Title: Saccharomyces cerevisiae SNF5 – SWI/SNF chromatin-remodeling complex subunit SNF5 [P18480]

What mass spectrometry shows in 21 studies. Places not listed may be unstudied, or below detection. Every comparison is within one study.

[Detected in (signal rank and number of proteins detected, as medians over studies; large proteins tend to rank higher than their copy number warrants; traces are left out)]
  cultured cells — rank 2500 of 4100 (18 studies, middle half 2200 to 2900)

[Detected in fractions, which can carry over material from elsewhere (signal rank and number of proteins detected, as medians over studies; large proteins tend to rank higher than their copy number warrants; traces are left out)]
  cultured cells, chromatin — rank 660 of 4600 (1 study)

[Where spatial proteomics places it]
  nucleus — yeast cells

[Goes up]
  37 °C vs 23 °C in wild type, in mitochondria isolated from Saccharomyces cerevisiae YPH499 cells: 1.8x (n=4)

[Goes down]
  Zeocin vs untreated, in wild-type cells, in chromatin fraction of alpha-factor G1-arrested Saccharomyces cerevisiae cells: 1.4x (n=3)

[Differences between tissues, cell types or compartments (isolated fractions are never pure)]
  Rtn1-isolated ER membranes vs whole cell lysate, in Saccharomyces cerevisiae cells expressing Rtn1 bait grown in SCD complete medium: 1.8x higher (n=3)